**CAMPLR22A2D_LOCUS1931, Chlorophyll a-b binding protein chloroplastic in Triticum aestivum [A0A1D5V1G5]**

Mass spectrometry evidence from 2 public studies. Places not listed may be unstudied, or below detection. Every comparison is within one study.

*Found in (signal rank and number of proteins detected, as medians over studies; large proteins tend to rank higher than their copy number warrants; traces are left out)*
- leaf	#180 of 4100 (1 study)

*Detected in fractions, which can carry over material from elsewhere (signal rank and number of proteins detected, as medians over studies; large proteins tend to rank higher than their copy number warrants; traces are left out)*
- leaf, chloroplasts	#41 of 550 (1 study)

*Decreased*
- drought (20% PEG-6000, 8 days) vs control [leaves of hydroponically grown wheat seedlings (cultivar Leningradskaya 6)]: 1.6x (n=3)